STXBP6, Syntaxin-binding protein 6 in Homo sapiens [Q8NFX7]

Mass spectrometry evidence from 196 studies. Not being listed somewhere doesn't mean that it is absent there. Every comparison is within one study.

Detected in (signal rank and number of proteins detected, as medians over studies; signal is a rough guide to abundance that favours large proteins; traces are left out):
• SK-MEL-2 cells: no. 210 of 6600 (1 study)
• dentate gyrus: no. 500 of 4900 (1 study)
• brainstem: no. 550 of 4000 (1 study)
• white matter: no. 670 of 3100 (4 studies, 630 to 1300)
• substantia nigra: no. 880 of 4800 (3 studies, 830 to 1300)
• temporal cortex: no. 1000 of 4800 (2 studies, 780 to 1200)
• sensorimotor cortex: no. 860 of 3200 (1 study)
• motor cortex: no. 930 of 3000 (1 study)
• Burkitt lymphoma tumor: no. 1200 of 4900 (1 study)
• middle temporal gyrus: no. 990 of 3200 (1 study)
• Ramos cells: no. 1300 of 5500 (4 studies, 1100 to 1500)
• Ishikawa cells: no. 1300 of 5400 (2 studies, 1200 to 1400)
• cerebral cortex: no. 1400 of 5500 (4 studies, 1100 to 2400)
• soleus muscle: no. 1400 of 5800 (1 study)
• olfactory bulb: no. 1100 of 3000 (2 studies, 1000 to 1200)
• prefrontal cortex: no. 1900 of 8500 (1 study)
• prostate cancer organoids: no. 1800 of 7100 (1 study)
• hippocampus: no. 1500 of 4100 (4 studies, 960 to 2000)
• iPSC-derived dopaminergic neurons: no. 2100 of 8800 (1 study)
• A1847 cells: no. 1600 of 4400 (1 study)
• 92-1 cells: no. 1300 of 2900 (1 study)
• VL-17A cells: no. 1900 of 6100 (1 study)
• heart: no. 1700 of 4200 (1 study)
• colon organoids: no. 2200 of 7500 (1 study)
• UPMM3 cells: no. 1500 of 3200 (1 study)
• UPMM2 cells: no. 1400 of 3000 (1 study)
• pancreatic islets: no. 2200 of 6900 (1 study)
• exocrine pancreas: no. 2100 of 5800 (2 studies, 1800 to 2400)
• frontal cortex: no. 1800 of 4100 (3 studies, 1200 to 2000)
• entorhinal cortex: no. 2000 of 4800 (1 study)
• SW1463 cells: no. 2700 of 8600 (1 study)
• skin-derived mast cells: no. 1900 of 4100 (1 study)
• aortic smooth muscle cells: no. 2200 of 5300 (1 study)
• premotor cortex: no. 1900 of 3700 (1 study)
• pancreas: no. 2400 of 6200 (3 studies, 1200 to 3200)
• lung: no. 2800 of 8300 (2 studies, 2700 to 2900)
• bone marrow plasma cells: no. 2200 of 4900 (2 studies, 1100 to 3200)
• KM12SM cells: no. 2500 of 6700 (1 study)
• H226 cells: no. 1800 of 3100 (1 study)
• MEL202 R625G-DEG cells: no. 3000 of 7900 (1 study)
• CA1 region of hippocampus: no. 2500 of 5300 (1 study)
• temporal lobe: no. 2100 of 3800 (1 study)
• choroid plexus organoids: no. 2700 of 6300 (1 study)
• dorsolateral prefrontal cortex: no. 1800 of 2800 (1 study)
• KM12C cells: no. 2800 of 6800 (1 study)
• SaOS-2 cells: no. 2900 of 7000 (1 study)
• tumor: no. 2800 of 6200 (1 study)
• HepG2 cells: no. 3200 of 7800 (11 studies, middle half 2800 to 3700)
• K029A cells: no. 2900 of 6600 (1 study)
• MD55A3 cells: no. 3200 of 7700 (1 study)
• IMR-90 cells: no. 3200 of 7500 (1 study)
• MEG-01 cells: no. 3200 of 7400 (1 study)
• myoblasts: no. 2200 of 3400 (1 study)
• myotubes: no. 2600 of 4800 (1 study)
• occipital cortex: no. 2300 of 3800 (1 study)
• high-grade glioma: no. 2600 of 4600 (1 study)
• parietal cortex: no. 2300 of 3700 (1 study)
• HEL cells: no. 2800 of 5500 (1 study)
• DAOY cells: no. 3200 of 7000 (1 study)
• transplanted colon organoids: no. 2600 of 4700 (1 study)
• brain: no. 2600 of 4700 (5 studies, 530 to 3800)
• cerebellum: no. 2400 of 3700 (1 study)
• placental villi: no. 2200 of 3200 (1 study)
• myoblasts (Homo sapiens with Zika virus): no. 2300 of 3300 (1 study)
• cholangiocytes: no. 3400 of 7500 (1 study)
• SK-MEL-147 cells: no. 3600 of 8000 (1 study)
• myocardium: no. 3100 of 6000 (1 study)
• prostate cancer cells: no. 4000 of 9600 (1 study)
• colorectal adenoma: no. 3000 of 5200 (2 studies, 2500 to 3400)
• perirhinal cortex: no. 2900 of 4900 (1 study)
• Caco-2 cells: no. 3300 of 6300 (2 studies, 3100 to 3500)
• SW480 cells: no. 3700 of 7700 (4 studies, 1600 to 5900)
• telencephalic organoids: no. 3300 of 5900 (1 study)
• Caco-2 cells (Homo sapiens with Severe acute respiratory syndrome coronavirus 2): no. 3300 of 6100 (2 studies, 3300 to 3400)
• hippocampal graft (Homo sapiens with Mus musculus): no. 3800 of 7600 (1 study)
• A-498 cells: no. 3700 of 7400 (1 study)
• colon goblet cells: no. 3600 of 6800 (1 study)
• pancreatic stellate cells: no. 2800 of 4200 (1 study)
• U2OS cells: no. 3800 of 7400 (5 studies, 2600 to 5300)
• LS174T cells: no. 3400 of 6000 (1 study)
• stem cell-derived islets: no. 3000 of 4700 (1 study)
• exocrine pancreas parenchyma: no. 3400 of 5900 (1 study)
• DLD-1 cells: no. 4200 of 8900 (3 studies, 3600 to 4500)
• ARPE-19 cells: no. 4100 of 8300 (1 study)
• mesangial cells: no. 3700 of 6800 (1 study)
• anterior lens capsule: no. 3400 of 5500 (1 study)
• LPS141 cells: no. 3700 of 6600 (1 study)
• LS180 cells: no. 4800 of 11000 (1 study)
• BJ-5ta cells: no. 3800 of 6400 (1 study)
• OVCAR-8 cells: no. 3700 of 6300 (2 studies, 3700 to 3800)
• iPSC-derived cardioids: no. 3200 of 4600 (1 study)
• HFFF2 cells: no. 3900 of 6700 (1 study)
• HEK293T cells: no. 4700 of 9800 (2 studies, 3800 to 5600)
• colorectal tumor: no. 4800 of 10000 (1 study)
• Mast97 cells: no. 4500 of 8700 (1 study)
• melanoma: no. 4200 of 7400 (2 studies, 3500 to 4800)
• iPSC-derived cardiomyocytes: no. 4600 of 8800 (2 studies, 1900 to 7200)
• embryoid bodies: no. 4800 of 9500 (1 study)
• HT-29 cells: no. 4700 of 9100 (3 studies, 3500 to 5400)
• cerebral organoids: no. 4000 of 6800 (2 studies, 3800 to 4200)
• induced pluripotent stem cells: no. 4300 of 7500 (4 studies, 3800 to 5100)
• lentoid bodies: no. 4600 of 8700 (1 study)
• mesenchymal stem cells: no. 4000 of 6300 (1 study)
• testis: no. 3800 of 5700 (1 study)
• foreskin fibroblasts: no. 4300 of 7200 (1 study)
• organotypic epidermis: no. 4200 of 6700 (1 study)
• ovarian tumor: no. 4400 of 7300 (3 studies, 4200 to 5500)
• D283 Med cells: no. 5100 of 9600 (1 study)
• SK-MEL-28 cells: no. 5400 of 11000 (1 study)
• neural progenitor cells: no. 4300 of 6500 (2 studies, 3700 to 4800)
• embryonic stem cells: no. 5000 of 8900 (3 studies, 4800 to 5700)
• fibroblasts: no. 4600 of 7600 (1 study)
• MRC-5 cells (Homo sapiens with Simian adenovirus Y25 with Severe acute respiratory syndrome coronavirus 2): no. 4100 of 5900 (1 study)
• HT-1080 cells: no. 5100 of 8900 (1 study)
• Calu-3 cells: no. 4600 of 7400 (1 study)
• HMy2.C1R cells: no. 4800 of 7700 (1 study)
• Huh7 cells: no. 5200 of 9000 (4 studies, 4600 to 6100)
• Calu-3 cells (Homo sapiens with Severe acute respiratory syndrome coronavirus 2): no. 4700 of 7400 (1 study)
• Huh7 cells (Homo sapiens with MERS coronavirus): no. 4600 of 6900 (1 study)
• HEK293 cells: no. 5200 of 8900 (6 studies, 4200 to 6300)
• WM239A cells: no. 4800 of 7200 (1 study)
• MM.1S cells: no. 4900 of 7600 (2 studies, 4600 to 5300)
• MCF7 cells: no. 5200 of 8300 (1 study)
• EA.hy926 cells: no. 5200 of 7900 (2 studies, 4300 to 6100)
• MDA-MB-468 cells: no. 6200 of 11000 (1 study)
• BLM cells: no. 5400 of 7700 (1 study)
• MIA PaCa-2 cells: no. 5900 of 8600 (1 study)

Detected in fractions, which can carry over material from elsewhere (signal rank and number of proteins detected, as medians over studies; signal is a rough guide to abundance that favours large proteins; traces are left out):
• angular gyrus, sarkosyl-insoluble fraction: no. 240 of 7500 (1 study)
• cingulate gyrus, sarkosyl-insoluble fraction: no. 110 of 1100 (1 study)
• brain white matter, myelin: no. 500 of 4600 (1 study)
• spinal cord, synaptoneurosomes: no. 690 of 5500 (1 study)
• ARPE-19 cells, early endosomes: no. 750 of 2600 (1 study)
• brain, sarkosyl-insoluble fraction: no. 750 of 2500 (1 study)
• angular gyrus, Sarkosyl-soluble fraction: no. 1200 of 4000 (1 study)
• cerebral cortex, synaptoneurosomes: no. 1500 of 5400 (1 study)

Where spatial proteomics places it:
• plasma membrane (UniProt gives cytoplasm and membrane): U2OS cells
• cytoplasm: MRC-5 cells
• cytosol: SGBS preadipocytes
• endoplasmic reticulum (UniProt gives cytoplasm and membrane): iNeurons

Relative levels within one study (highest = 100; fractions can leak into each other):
• pleura cancer cell lines 100, thyroid cancer cells 42, biliary tract cancer cell lines 40, large intestine cancer cell lines 38, down to autonomic ganglia cancer cell lines 9
• HCC1569 cells 100, SK-BR-3 cells 68, HCC1187 cells 66, LCC2 cells 65, down to HCC70 cells 35
• BT-20 cells 100, CAL-51 cells 66, T47D cells 23, HCC1419 cells 21, down to MDA-MB-157 cells 14
• HCC1937 cells 100, MDA-MB-231 cells 52, SUM185PE cells 50, MDA-MB-453 cells 48, down to BT-549 cells 20
• SK-MEL-1 cells 100, RPMI-7951 cells 83, SH-4 cells 70, G-361 cells 29, down to A375 cells 15
• HepG2 cells 100, HuH-1 cells 76, HuH-6 cells 56, Hep3B cells 40, down to HLE cells 1
• SK-MEL-2 cells 100, SK-MEL-147 cells 70, LPS141 cells 57, BLM cells 24, down to Jurkat cells 11
• HepG2 cells 100, HuH-1 cells 76, Huh-6 cells 57, Hep3B cells 40, down to HLE cells 1

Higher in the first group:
• cortical organoids (IDMA medium) vs undifferentiated iPSCs [10-week cortical organoids differentiated from human induced pluripotent stem cells vs human induced pluripotent stem cells (UCLiOO017-A-1 line)]: 2.8× (n=3)
• Inflachromene (5 days) vs untreated [proliferative early-passage human IMR90 lung fibroblasts]: 2.5× (n=3)
• DMAG-17 (3 days) vs untreated [proliferative early-passage human IMR90 lung fibroblasts]: 2.4× (n=3)
• day 17 of differentiation vs day 0 [human induced pluripotent stem cells differentiated into keratinocytes in culture]: 3.7× (n=5)
• day 13 of differentiation vs day 0 iPSCs [human Ff-I01 iPSCs differentiated into hepatocyte-like cells in 2D culture]: 2.6× (n=3)
• day 17 of differentiation vs day 0 iPSCs [human Ff-I01 iPSCs differentiated into hepatocyte-like cells in 2D culture]: 3.3× (n=2)
• day 21 of differentiation vs day 0 iPSCs [human Ff-I01 iPSCs differentiated into hepatocyte-like cells in 2D culture]: 1.5× (n=3)
• pitavastatin plus GGPP vs pitavastatin alone, in BRAF-inhibitor resistant cells [human K029A melanoma cells]: 1.7× (n=3)
• squamous cell carcinoma vs adenocarcinoma [early-stage non-small cell lung cancer tumours]: 1.5× (n=32)
• large cell neuroendocrine carcinoma vs adenocarcinoma [early-stage non-small cell lung cancer tumours]: 1.4× (n=10)
• palbociclib (7 days) vs DMSO, in serum-containing medium [human MDA-MB-231 breast cancer cells]: 2.2× (n=2)
• palbociclib (7 days) vs DMSO, serum-free medium for the last 24 h [human MDA-MB-231 breast cancer cells]: 2.6× (n=3)
• IGF1 supplementation vs none, day 9 of differentiation [primary human myotubes differentiated in culture from skeletal muscle myoblasts in serum-free medium]: 1.8× (n=4)
• day 10 vs day 1 of differentiation, without IGF1 [primary human myotubes differentiated in culture from skeletal muscle myoblasts in serum-free medium]: 2.7× (n=4)
• day 10 vs day 1 of differentiation, with IGF1 [primary human myotubes differentiated in culture from skeletal muscle myoblasts in serum-free medium]: 2.8× (n=4)
• 10 µM TBBPA vs DMSO (8 days) [in vitro differentiated human SGBS adipocytes]: 1.8× (n=4)
• day 60 vs day 40 [intact dorsal forebrain-enriched telencephalic organoids grown from human H9 embryonic stem cells]: 1.5× (n=3)
• aging vs control [human WI-38 fibroblast cells]: 2.4×

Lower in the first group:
• 6 Gy irradiation (48 h) vs untreated, in PBRM1 knockout cells [human 1BR3-hTERT immortalized fibroblasts]: 1.8× (n=2)
• dBET6-resistant vs parental [human A1847 ovarian cancer cells]: 3× (n=4)
• thalidomide-degrader-resistant vs parental [human A1847 ovarian cancer cells]: 2.8× (n=4)
• development group (neonates and infants) vs children and adults [brain microvessels isolated from post-mortem human cortex]: 1.9× (n=10)
• 30 days of differentiation vs undifferentiated stem cells [human neocortex-derived neuroepithelial stem cell cultures]: 6.4× (n=3)
• 120 days of differentiation vs undifferentiated stem cells [human neocortex-derived neuroepithelial stem cell cultures]: 1.7× (n=2)
• neoplastic parenchyma vs histologically healthy acinar parenchyma [microdissected parenchymal regions of pancreas from pancreatic ductal adenocarcinoma patients]: 2.3× (n=9)
• Alzheimer's disease (Braak 4-6) vs non-demented controls (Braak 0-3) [frontal cortex tissue homogenates from human donors]: 1.7× (n=30)
• COX6B1 knockout vs wild type [human HEK293 cells]: quantified only in Wild type (n=3)
• ATP5F1B knockout vs wild type [human HEK293 cells]: 1.8× (n=3)
• chronic heat stress 39 °C for 1 day vs 37 °C, wild type [human HEK293T cells]: 1.6× (n=3)
• chronic heat stress 39 °C for 4 days vs 37 °C, Hsp90α knockout [human HEK293T cells]: 1.5× (n=3)
• induced hepatocytes vs iPSCs, both control [induced hepatocytes differentiated from human iPSCs in culture vs human induced pluripotent stem cells]: 1.7× (n=5)
• day 6 vs day 0 of neuronal differentiation [H9 human embryonic stem cells differentiating into induced neurons by NGN2 induction]: 1.4× (n=2)
• day 8 vs day 0 of neuronal differentiation [H9 human embryonic stem cells differentiating into induced neurons by NGN2 induction]: 1.4× (n=2)
• day 10 vs day 0 of neuronal differentiation [H9 human embryonic stem cells differentiating into induced neurons by NGN2 induction]: 1.8× (n=2)
• day 12 vs day 0 of neuronal differentiation [H9 human embryonic stem cells differentiating into induced neurons by NGN2 induction]: 2.5× (n=2)
• passage 0 vs day 17 of differentiation [human induced pluripotent stem cells differentiated into keratinocytes in culture]: 3.9× (n=5)
• day 7 of differentiation vs day 0 iPSCs [human Ff-I01 iPSCs differentiated into hepatocyte-like cells in 2D culture]: 1.9× (n=3)
• day 9 of differentiation vs day 0 iPSCs [human Ff-I01 iPSCs differentiated into hepatocyte-like cells in 2D culture]: 1.7× (n=3)
• erdafitinib-resistant vs parental [human JMSU1 bladder cancer cells]: 1.5× (n=3)
• pitavastatin (24 h) vs DMSO, in BRAF-inhibitor resistant cells [human K029A melanoma cells]: 1.6× (n=3)
• chronic BRAF-inhibitor resistant vs parental, both DMSO-treated [human K029A melanoma cells]: 2.9× (n=3)
• differentiation day 2 (48 h) vs proliferating myoblasts (day -1) [immortalized human KM155C25 skeletal muscle satellite cells]: 1.4× (n=3)
• differentiation day 3 (72 h) vs proliferating myoblasts (day -1) [immortalized human KM155C25 skeletal muscle satellite cells]: 1.6× (n=3)
• differentiation day 4 (96 h) vs proliferating myoblasts (day -1) [immortalized human KM155C25 skeletal muscle satellite cells]: 1.9× (n=3)
• lymphocyte-rich hepatocellular carcinoma vs adjacent normal tissue [formalin-fixed paraffin-embedded liver tissue from patients with hepatocellular carcinoma]: 1.5× (n=13)
• lung tumor vs normal tumor-adjacent tissue [lung tissue of non-small cell lung cancer patients]: 3.4× (n=25)
• TGF-β1 vs untreated [human LX-2 hepatic stellate cell line lysates]: 1.7× (n=6)
• rosiglitazone vs DMSO (4 days) [in vitro differentiated human SGBS adipocytes]: 2× (n=4)
• rosiglitazone vs DMSO (8 days) [in vitro differentiated human SGBS adipocytes]: 2.3× (n=3)
• SW620 vs SW480 cells [human SW620 colorectal adenocarcinoma cells vs human SW480 colorectal adenocarcinoma cells]: 3.1× (n=3)
• TBXT-inhibiting DARPin D4 vs control DARPin E3_5, both with non-targeting sgRNA [human UM-Chor1 chordoma cells expressing Cas9]: 2.1× (n=3)
• TBXT-inhibiting DARPin D4 vs control DARPin E3_5, both with IGFBP3 knockout [human UM-Chor1 chordoma cells expressing Cas9]: 2.5× (n=3)
• reconditioning with whole blood vs decellularized [tissue-engineered human veins]: 1.8× (n=15)
• MS chronic inactive lesion vs control white matter [laser-microdissected formalin-fixed post-mortem human brain tissue]: 5× (n=3)
• MS chronic inactive lesion vs MS periplaque white matter [laser-microdissected formalin-fixed post-mortem human brain tissue]: 3.9× (n=3)

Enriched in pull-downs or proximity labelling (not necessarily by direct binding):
• EPHB6-BirA*-FLAG pull-down vs YFP-BirA*-FLAG control [streptavidin pull-downs from human Flp-In T-REx HEK293 cells expressing BirA* fusion proteins, treated with tetracycline and biotin]: quantified only in EPHB6 bait (n=3)
• EPHA2-BirA*-FLAG BioID vs YFP-BirA*-FLAG control [streptavidin pull-downs from human HEK293 T-REx cells expressing BirA*-FLAG fusions, induced with tetracycline and treated with biotin]: quantified only in EPHA2 BioID (n=3)

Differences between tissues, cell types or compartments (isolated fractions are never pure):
• isolated cerebral vessels vs bulk cortical tissue [cortical brain tissue of healthy adult humans]: 4.8× lower (n=4)
• cultured fibroblasts vs cultured keratinocytes [Homo sapiens]: quantified only in fibroblasts (n=5)
• HepG2 cells vs PH5CH hepatocytes [Homo sapiens]: quantified only in HepG2 (n=3)
• nucleus vs cytosol [human neural stem cells]: 2.1× lower (n=4)
• hSYN1::dTomato+ neurons vs SOX2::EGFP+ progenitors at day 60 [Homo sapiens]: 2.9× lower (n=3)
• hSYN1::dTomato+ neurons vs SOX2::EGFP+ progenitors at day 90 [Homo sapiens]: 2.9× lower (n=3)
• ductal organoids vs exocrine tissue [Homo sapiens]: 7.3× lower (n=2)
• extracellular vesicles vs whole cell lysate [Homo sapiens trophectoderm stem cells]: quantified only in EVs (n=6)
• purified myelin vs white matter homogenate [Homo sapiens white matter]: 3.1× higher (n=2)
• white matter vs cortex in control brain [laser-microdissected formalin-fixed post-mortem human brain tissue]: 5.1× higher (n=3)

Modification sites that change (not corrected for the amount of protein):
• S153 phosphorylation (Q8NFX7): 30 min anti-IgM stimulation vs unstimulated, both with DMSO solvent [human BL-2 Burkitt lymphoma cells]: 1.4× higher (n=2)
• S153 phosphorylation (Q8NFX7): cisplatin for 24 h vs untreated, V5-CT45 cells [human OVCAR5 ovarian cancer cells]: quantified only in CT45 untreated (n=4)
• S153 phosphorylation (Q8NFX7): SCF (8 min) vs untreated [human skin-derived mast cells cultured from skin]: quantified only in SCF 8 min (n=3)